**Clostridioides difficile CD630_24120 (Transcriptional repressor ccpn)**

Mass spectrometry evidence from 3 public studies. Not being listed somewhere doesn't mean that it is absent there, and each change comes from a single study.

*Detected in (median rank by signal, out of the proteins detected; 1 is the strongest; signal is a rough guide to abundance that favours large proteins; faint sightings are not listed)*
cultured cells (Clostridioides difficile with Agathobacter rectalis) — rank 610 of 1700 (1 study)
cultured cells — rank 610 of 1700 (2 studies, 430 to 780)

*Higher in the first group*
spores of Clostridioides difficile 630 vs vegetative cells of Clostridioides difficile 630 grown in culture | spores vs vegetative cells | 2.4× (n=3)